## Zhx3 (Zinc fingers and homeoboxes protein 3) in Mus musculus

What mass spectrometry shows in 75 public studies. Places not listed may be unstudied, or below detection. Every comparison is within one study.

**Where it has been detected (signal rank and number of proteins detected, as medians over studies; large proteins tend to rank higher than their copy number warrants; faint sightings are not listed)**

astrocytes  rank 1300 of 6200 (1 study)
ML-1 cells  rank 2200 of 7000 (1 study)
urine  rank 1400 of 2000 (1 study)
ovary  rank 3100 of 7900 (1 study)
CD8 T cells  rank 3400 of 7400 (2 studies, 2500 to 4300)
Hepa 1-6 cells  rank 3600 of 7800 (1 study)
hepatocytes  rank 3300 of 6600 (3 studies, 2600 to 4100)
spinal cord stem cell cultures  rank 3800 of 7700 (1 study)
liver  rank 3700 of 6400 (26 studies, middle half 3100 to 4100)
glomeruli  rank 4600 of 9700 (1 study)
forebrain excitatory neurons  rank 3200 of 4700 (1 study)
small intestine  rank 3400 of 5200 (1 study)
kidney  rank 3900 of 6700 (8 studies, middle half 3600 to 4600)
kidney tubules  rank 3700 of 6100 (2 studies, 3100 to 4300)
testis  rank 4500 of 8400 (3 studies, 4400 to 5500)
MIN6 cells  rank 4600 of 8300 (1 study)
brain  rank 4800 of 9400 (3 studies, 3200 to 5300)
gonadal adipose tissue  rank 4100 of 6400 (1 study)
forebrain  rank 4500 of 7600 (1 study)
adipose tissue  rank 4300 of 6500 (1 study)
cortical neurons  rank 4500 of 6900 (3 studies, 3600 to 5300)
microglia  rank 4600 of 7000 (1 study)
lung  rank 4500 of 7000 (3 studies, 4400 to 4900)
retina  rank 4700 of 7300 (1 study)
B cells  rank 4800 of 7500 (1 study)
hippocampal neurons  rank 4800 of 7300 (2 studies, 4500 to 5200)
kidney glomerulus  rank 5300 of 8800 (1 study)
CD4+ T cells  rank 4800 of 7100 (1 study)
striatum  rank 5800 of 8800 (1 study)

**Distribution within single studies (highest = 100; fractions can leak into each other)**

liver 100, kidney 89, brain 52
liver 100, kidney 70, small intestine 56, gonadal adipose tissue 45, down to spleen 19

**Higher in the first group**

5 uM corticosterone (24 h) vs medium control, in mouse brain endothelial bEnd.3 cells: 3.5-fold (n=5)
Slc6a6 (TauT) knockout vs wild type, in Lin-negative leukemia stem cells sorted from spleens of leukemic mice: 1.6-fold (n=5)
tirapazamine-resistant subline (kept in 5 µM tirapazamine) vs parental line, in mouse MH22a hepatoma cells: 1.4-fold (n=3)
round spermatids vs late diplotene spermatocytes, in sorted male germ cells from mouse testis: quantified only in Round spermatids (n=3)

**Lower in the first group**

TLR9 ligand added vs none, in wild-type B cells stimulated with anti-IgM and anti-CD40, in splenic CD23+ B cells from mice, purified and stimulated in vitro: 1.4-fold (n=4)
TLR9 ligand added vs none, in Rock1 knockout B cells stimulated with anti-IgM and anti-CD40, in splenic CD23+ B cells from mice, purified and stimulated in vitro: 1.4-fold (n=4)
GATA-2 -77 enhancer mutant vs wild type, in FACS-sorted blood progenitor cells from mice: 1.5-fold (n=3)
CD3/CD28 activation for 24 h vs non-stimulated, empty vector, in primary CD4+ T cells from mice transduced with an empty vector: 1.8-fold (n=4)
CD3/CD28 activation for 48 h vs non-stimulated, empty vector, in primary CD4+ T cells from mice transduced with an empty vector: 1.8-fold (n=4)
6-AN/Cys@ZIF-8 (24 h) vs untreated, in mouse Hepa1-6 hepatoma cells: 1.6-fold (n=4)
liver-specific Lonp1 knockout vs wild type, in liver of mice: 1.9-fold (n=3)
hepatocyte-specific Atg7 knockout vs control, in cytoplasmic fraction of livers from 3-month-old C57BL/6 mice: 3.5-fold
hepatocyte Atg7 knockout with p62 S351A vs control, in cytoplasmic fraction of livers from 3-month-old C57BL/6 mice: 3.8-fold
hepatocyte Atg7 knockout with p62 T352A vs control, in cytoplasmic fraction of livers from 3-month-old C57BL/6 mice: 4.2-fold
IgE and IL-33 vs untreated, in cultured primary mouse mast cells: 1.8-fold (n=4)
IgE, IL-4 and IL-33 vs untreated, in cultured primary mouse mast cells: 2-fold (n=4)
24 h 2D culture of primary hepatocytes vs whole liver, in primary hepatocytes isolated from liver of adult male C57BL/6NTac mice and 2D-cultured vs liver of adult male C57BL/6NTac mice: 1.6-fold (n=8)

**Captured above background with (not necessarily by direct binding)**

MECP2 BioID pull-down vs luciferase BioID control, in BioID streptavidin pull-downs from cultured mouse cortical neurons: 2.5-fold (n=3)

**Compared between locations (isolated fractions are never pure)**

kidney vs brain, in Mus musculus: 1.7-fold higher (n=2)
kidney vs liver, ZT4, in Mus musculus nuclear extract: 2.3-fold lower (n=3)
liver vs brain, in Mus musculus: 1.9-fold higher (n=2)
lung vs liver, ZT7, in Mus musculus nuclear extract: 3.6-fold lower (n=3)

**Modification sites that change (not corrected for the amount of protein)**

S703 phosphorylation (Q8C0Q2): dexamethasone vs untreated, both insulin-stimulated, in mouse 3T3-L1 adipocytes differentiated in culture: 1.7-fold higher (n=4)
S703 phosphorylation (Q8C0Q2): dexamethasone vs untreated, both unstimulated, in mouse 3T3-L1 adipocytes differentiated in culture: 1.5-fold higher (n=4)
S718 phosphorylation (Q8C0Q2): long-acting glucagon analogue vs vehicle, chow diet, in liver of mice: 1.9-fold lower (n=4)
S718 phosphorylation (Q8C0Q2): Fgfr2 lacking exon 18 overexpression vs GFP, in mouse NMuMG mammary epithelial cells stably expressing the indicated construct: 1.6-fold lower (n=4)